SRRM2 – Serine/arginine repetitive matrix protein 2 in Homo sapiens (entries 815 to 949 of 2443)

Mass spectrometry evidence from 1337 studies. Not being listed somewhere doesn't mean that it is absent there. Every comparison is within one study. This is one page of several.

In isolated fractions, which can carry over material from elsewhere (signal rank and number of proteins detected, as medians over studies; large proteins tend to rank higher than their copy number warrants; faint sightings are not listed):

HBEC34-KT cells, culture medium  no. 600 of 5000 (1 study)
ARH-77 cells, cell surface  no. 430 of 2500 (1 study)
BLaER1 cells, chromatin  no. 610 of 4800 (1 study)
KOPN-8 cells, cell surface  no. 420 of 2100 (1 study)
MM.1S cells, cell surface  no. 500 of 2900 (1 study)
LS1034 cells, culture medium  no. 710 of 5700 (1 study)
C-33 A cells, cytoplasm  no. 460 of 2300 (1 study)
HEK293T cells, extracellular vesicles  no. 620 of 4200 (1 study)
T128 cells, cell surface  no. 500 of 2800 (1 study)
L363 cells, cell surface  no. 550 of 3000 (1 study)
REH cells, cell surface  no. 480 of 2300 (1 study)
engineered vascular tissue, ECM-enriched extract (guanidine)  no. 910 of 7800 (1 study)
MDA-MB-231 cells, nucleus  no. 720 of 4600 (1 study)
fibroblasts, mitochondria  no. 520 of 2300 (1 study)
cerebral cortex, microvessels  no. 850 of 6100 (1 study)
iPSC-derived cardiac fibroblast matrix, decellularized extracellular matrix  no. 830 of 5700 (1 study)
TOM-1 cells, cell surface  no. 540 of 2300 (1 study)
MIA PaCa-2 cells, culture medium  no. 580 of 2500 (1 study)
NCI-H358 tumoroids, extracellular matrix extract  no. 600 of 2500 (1 study)
Man-13 embryonic stem cells, culture medium  no. 580 of 2300 (1 study)
WI-26 fibroblasts, culture medium  no. 530 of 2000 (1 study)
rhabdomyosarcoma cells, membranes  no. 820 of 4500 (1 study)
KG-1a cells, SMA-resistant membranes  no. 650 of 2700 (1 study)
HCT116 cells, culture medium  no. 640 of 2500 (1 study)
plasma cells, cell surface  no. 770 of 3500 (1 study)
A549 cells, late endosomes (Homo sapiens with Influenza A virus)  no. 1100 of 7200 (1 study)
angular gyrus, sarkosyl-insoluble fraction  no. 1100 of 7500 (1 study)
kidney organoids, cellular fraction  no. 860 of 4100 (1 study)
HEK293 cells, culture medium  no. 710 of 2500 (1 study)
A549 cells, early endosomes (Homo sapiens with Influenza A virus)  no. 1200 of 7400 (1 study)
NCI-H358 cells in decellularized lung scaffold, extracellular matrix extract (Homo sapiens with Rattus norvegicus)  no. 800 of 3000 (1 study)
N/TERT keratinocytes, cell surface  no. 820 of 2800 (1 study)
iPSC-derived motor neurons, synaptosomes  no. 920 of 3300 (1 study)
BEAS-2B cells, nucleus  no. 980 of 3600 (1 study)
HEK293F cells, cytoplasm  no. 1300 of 5700 (1 study)
pancreatic cancer cell lines, cell surface  no. 1000 of 3600 (1 study)
16HBE14o- cells, microvesicles  no. 1100 of 3800 (1 study)
Jurkat cells, extracellular vesicles  no. 1300 of 4600 (1 study)
fibroblasts, cytosol  no. 1600 of 6100 (1 study)
foreskin fibroblasts, cytoplasm  no. 1600 of 5900 (1 study)
fibroblasts, cytosol (Homo sapiens with Murine respirovirus)  no. 1700 of 5900 (1 study)
fibroblasts, organelles  no. 1900 of 6700 (1 study)
engineered vascular tissue, soluble extract  no. 2200 of 8100 (1 study)

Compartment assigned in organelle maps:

nucleus  NCI-H1568 cells, NCI-H1975 cells, NCI-H2009 cells, NCI-H727 cells, U2OS cells, HEK293 cells, SGBS adipocytes, THP-1 cells
nucleosol  HCC827 cells, MCF7 cells, NCI-H322 cells

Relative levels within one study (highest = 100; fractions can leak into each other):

HCC2157 cells 100, HCC1599 cells 43, BT-549 cells 37, HCC1937 cells 25, down to MDA-MB-231 cells 18
UT-7 cells 100, RS4;11 cells 98, OCI-AML3 cells 91, OCI-AML2 cells 84, down to ME-1 cells 48
SU.86.86 cells 100, KYSE-270 cells 82, TT cells 45, COR-L24 cells 41
fractions of trophectoderm stem cells: whole 100, nanovesicles 4
HCT116 cells 100, HEK293T cells 97, RPE1 cells 70, U2OS cells 56
PH5CH hepatocytes 100, HuH-1 cells 81, Hep3B cells 74, Huh7 cells 74, down to HLF cells 49
PH5CH-LTm cells 100, PH5CM-LTb1 cells 97, PH5CH cells 81, HuH-1 cells 66, down to HLF cells 40
NCI-H23 cells culture medium 100, NCI-H1975 cells culture medium 69, NCI-H1437 cells culture medium 47
GIN31 cells 100, GIN8 cells 64, GIN28 cells 29, astrocytes 23
A2780 cells 100, IGROV1 cells 91, ES-2 cells 73, JHOC-5 cells 72, down to CaOV3 cells 49
fractions of MDA-MB-231 cells: small extracellular vesicles 100, blebbisomes 23, motile vesicles 19

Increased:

angular gyrus of human brain, sarkosyl-insoluble fraction | Alzheimer's disease vs age-matched controls | 1.9× (n=44)
primary B cells isolated from human peripheral blood and cultured | EBV infection (2 days) vs uninfected | 1.6× (n=3)
extracellular vesicles released by primary human brain microvascular endothelial cells grown in culture | 50 µM morphine (24 h) vs untreated | 1.8× (n=3)
surgically resected breast tissue from patients with triple-negative breast cancer | triple-negative breast tumor vs matched adjacent non-tumor tissue | 1.6× (n=9)
colon tissue from colorectal cancer patients | colorectal cancer tumor vs adjacent normal tissue | 3× (n=45)
human HCT-116 colon cancer cells | CB039 (24 h) vs DMSO | 1.6× (n=4)
human HCT116 cells | indisulam (24 h) vs DMSO | 1.5× (n=6)
human HT-29 colorectal adenocarcinoma cells | 50 µM mitragynine (24 h) vs DMSO vehicle | 2.7× (n=5)
ionizing radiation-induced senescent human hTERT RPE-1 cells | PRDX6 siRNA vs non-targeting siRNA, in senescent cells | 1.8× (n=8)
human induced pluripotent stem cells 201B7 vs human dermal fibroblasts HDF1388 in culture | iPSC 201B7 vs parental dermal fibroblasts | 2.3× (n=3)
small extracellular vesicles from the supernatant of human iPSC-derived astrocytes | JC polyomavirus infection (day 28) vs mock infection | 13× (n=4)
liver tissue from patients with hepatocellular carcinoma | hepatocellular carcinoma tumor vs adjacent non-tumor tissue | 2× (n=124)
extracellular vesicles secreted by human MOLM-14 acute myeloid leukemia cells | 100 nM crenolanib vs DMSO control | 1.7× (n=3)
extracellular vesicles secreted by human MOLM-14 acute myeloid leukemia cells | 10 nM crenolanib plus 50 nM HPI-1 vs DMSO control | 1.5× (n=3)
in vitro polarized macrophages derived from blood monocytes of healthy donors | M1 polarization (LPS + IFN-gamma) vs M2 polarization (IL-4 + IL-13) | 1.6× (n=3)
formalin-fixed paraffin-embedded pancreas tissue from people | acinar cell carcinoma vs normal | 1.6× (n=9)
formalin-fixed paraffin-embedded pancreas tissue from people | pancreatoblastoma vs normal | 2.4× (n=9)
human PSN1 pancreatic cancer cells | JNJ-64619178 plus indisulam (96 h) vs DMSO | 1.5× (n=8)
human induced pluripotent stem cell-derived retinal pigment epithelium monolayers | 48 h after enzymatic dissociation vs undissociated monolayer | 1.3× (n=3)
human SW620 colorectal cancer cells | oxaliplatin vs untreated, both with OGT knockdown | 2.5× (n=3)
human SW620 colorectal adenocarcinoma cells | Pladienolide B (1.5 nM, 48 h) vs untreated | 1.4× (n=3)
in vitro stimulated primary human T cells | chronic vs acute stimulation at day 8 | 1.9× (n=3)
tissue-engineered human veins | reconditioning with whole blood vs decellularized | 1.4× (n=15)

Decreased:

human 22Rv1 prostate cancer cells | PeS-9 (4 µM, 48 h) vs DMSO vehicle | 1.7× (n=3)
human 22Rv1 prostate cancer cells vs human RWPE-1 benign prostate epithelial cells | 22Rv1 prostate cancer cells vs benign RWPE-1 cells, both in MEM | 1.6× (n=3)
human A549 lung carcinoma cells (lysate) | actinomycin D + nutlin-3a vs untreated | 2.4× (n=3)
human A549 lung carcinoma cells | PRDX6 knockdown vs control siRNA | 2.3× (n=3)
human A549 lung carcinoma cells | PRDX6 knockdown vs control siRNA, both with 4 Gy ionizing radiation | 1.9× (n=3)
human ASC/TERT1 adipose-derived mesenchymal stem cells carrying an empty vector | osteogenic induction for 14 days vs growth medium (day 0), mock control cells | 1.5× (n=3)
brain organoids derived from human induced pluripotent stem cells | prototypic OROV BeAn infection vs mock | 1.6× (n=3)
brain organoids derived from human induced pluripotent stem cells | novel reassortant OROV infection vs mock | 1.7× (n=3)
chronically stimulated human primary CD8+ T cells expanded in culture | TWS119 (7 µmol/L) vs DMSO | 1.7× (n=3)
10-week cortical organoids differentiated from human induced pluripotent stem cells vs human induced pluripotent stem cells (UCLiOO017-A-1 line) | cortical organoids (IDMA medium) vs undifferentiated iPSCs | 3.4× (n=3)
10-week cortical organoids differentiated from human induced pluripotent stem cells vs human induced pluripotent stem cells (UCLiOO017-A-1 line) | cortical organoids (BrainPhys medium) vs undifferentiated iPSCs | 12× (n=3)
human neocortex-derived neuroepithelial stem cell cultures | 30 days of differentiation vs undifferentiated stem cells | 1.6× (n=3)
human neocortex-derived neuroepithelial stem cell cultures | 60 days of differentiation vs undifferentiated stem cells | 21× (n=3)
human neocortex-derived neuroepithelial stem cell cultures | 90 days of differentiation vs undifferentiated stem cells | 3.4× (n=3)
human neocortex-derived neuroepithelial stem cell cultures | 120 days of differentiation vs undifferentiated stem cells | 3.6× (n=2)
esophageal biopsies from humans | Barrett's esophagus vs normal esophagus | 6.3× (n=5)
patient-derived GNS166 glioma stem cells cultured as adherent neural stem cell cultures | 5 µM FRB44 vs untreated | 1.8× (n=4)
patient-derived GNS166 glioma stem cells cultured as adherent neural stem cell cultures | 5 µM FRB56 vs untreated | 1.6× (n=4)
extracellular vesicles from human HEK-293T cells | TSPAN3 overexpression vs CD63 overexpression | 1.7× (n=3)
human HEK293T cells | cysteine-free medium vs complete medium (24 h) | 1.8× (n=4)
human HEK293T cells | MG132 vs DMSO in complete medium | 1.5× (n=4)
immature hepatocytes (day 16 of differentiation) derived from human embryonic stem cells | HNF4A DNA-binding domain deletion vs wild type, at day 16 | 2× (n=4)
human embryonic stem cell-derived skeletal muscle myotubes (GENEA016 line) differentiated in culture | testosterone, follistatin and myokine cocktail combined vs untreated | 1.7× (n=3)
human HL-60 acute myeloid leukemia cells | venetoclax-azacitidine resistant subline vs parental | 2× (n=4)
human HT-1080 cells | PSTK knockout vs wild type, both treated with BSO | 1.5× (n=5)
H9 human embryonic stem cells differentiating into induced neurons by NGN2 induction | day 1 vs day 0 of neuronal differentiation | 2.2× (n=2)
H9 human embryonic stem cells differentiating into induced neurons by NGN2 induction | day 2 vs day 0 of neuronal differentiation | 2.2× (n=2)
H9 human embryonic stem cells differentiating into induced neurons by NGN2 induction | day 4 vs day 0 of neuronal differentiation | 2.2× (n=2)
H9 human embryonic stem cells differentiating into induced neurons by NGN2 induction | day 6 vs day 0 of neuronal differentiation | 2.1× (n=2); this study has 3 more such comparisons
human iPSC-derived NGN2-induced glial-free excitatory neurons (igNeurons) differentiated from iPSCs | 9 days of differentiation vs undifferentiated iPSCs | 7.8× (n=3)
human iPSC-derived NGN2-induced glial-free excitatory neurons (igNeurons) differentiated from iPSCs | day 40 neurons vs undifferentiated iPSCs | 14× (n=3)
human iPSC-derived cells carrying doxycycline-inducible NGN2, cultured feeder-free | day 7 of neuronal induction vs undifferentiated iPSCs | 1.9× (n=3)
human iPSC-derived cells carrying doxycycline-inducible NGN2, cultured feeder-free | day 14 of neuronal induction vs undifferentiated iPSCs | 2.1× (n=3)
human iPSC-derived cardiomyocytes | day 60 vs day 5 of maturation, cTnC D65A mutant | 23× (n=3)
human induced pluripotent stem cells differentiated into keratinocytes in culture | day 17 of differentiation vs day 0 | 2× (n=5)
human KOLF2.1J iPSCs differentiated into neurons in culture | day 7 of neuronal differentiation vs undifferentiated iPSCs | 1.5× (n=5)
human KOLF2.1J iPSCs differentiated into neurons in culture | day 10 of neuronal differentiation vs undifferentiated iPSCs | 2× (n=5)
human KOLF2.1J iPSCs differentiated into neurons in culture | day 14 of neuronal differentiation vs undifferentiated iPSCs | 2.6× (n=5)
human KOLF2.1J iPSCs differentiated into neurons in culture | day 21 of neuronal differentiation vs undifferentiated iPSCs | 2.6× (n=5)
human KOLF2.1J iPSCs differentiated into neurons in culture | day 28 of neuronal differentiation vs undifferentiated iPSCs | 2.7× (n=5)
human Ff-I01 iPSCs differentiated into hepatocyte-like cells in 2D culture | day 4 of differentiation vs day 0 iPSCs | 1.6× (n=2)
human Ff-I01 iPSCs differentiated into hepatocyte-like cells in 2D culture | day 9 of differentiation vs day 0 iPSCs | 1.8× (n=3)
human Ff-I01 iPSCs differentiated into hepatocyte-like cells in 2D culture | day 11 of differentiation vs day 0 iPSCs | 2.1× (n=3)
human Ff-I01 iPSCs differentiated into hepatocyte-like cells in 2D culture | day 13 of differentiation vs day 0 iPSCs | 2.4× (n=3); this study has 2 more such comparisons
human jejunal enteroids derived from adult stem cells | apical-out suspension culture vs Matrigel culture, both in differentiation medium for 6 days | 2.2× (n=4)
NP-40-soluble proteins of human K562 cells | heat shock (0 h recovery) vs mock shock | 1.4× (n=3)
NP-40-soluble proteins of human K562 cells | heat shock (1 h recovery) vs mock shock | 1.4× (n=3)
lysosomes isolated by Lyso-IP from human K562 CRISPRi cells (total lysosomal extract) | ATP6V1E1 knockdown vs non-targeting control | 1.7× (n=3)
human K562 chronic myeloid leukemia cells and their imatinib-resistant derivative ImR | imatinib-resistant ImR vs parental K562, both drug-free | 1.3× (n=4)
fresh-frozen tumour tissue from patients with liver or bile duct cancers | hepatocellular carcinoma vs intrahepatic cholangiocarcinoma on normal liver | 5.4× (n=6)
airway cells laser-microdissected from human lung tissue sections | fibrotic uninvolved airways vs non-fibrotic control airways | 2.5× (n=6)
airway cells laser-microdissected from human lung tissue sections | fibrotic honeycomb airways vs non-fibrotic control airways | 3× (n=6)
human MCF7 breast cancer cells | STARD7 shRNA knockdown vs control shRNA | 2.2× (n=3)
human MCF7 breast cancer cells | long-term estrogen deprivation vs parental regular medium | 1.6× (n=3)
human PC3 prostate cancer cells vs human RWPE-1 benign prostate epithelial cells | PC3 prostate cancer cells vs benign RWPE-1 cells, both in MEM | 2.2× (n=3)
human ReNcell neural stem cells differentiated into neurons | day 8 vs day 0 of neuronal induction, 2D culture | 1.4× (n=2)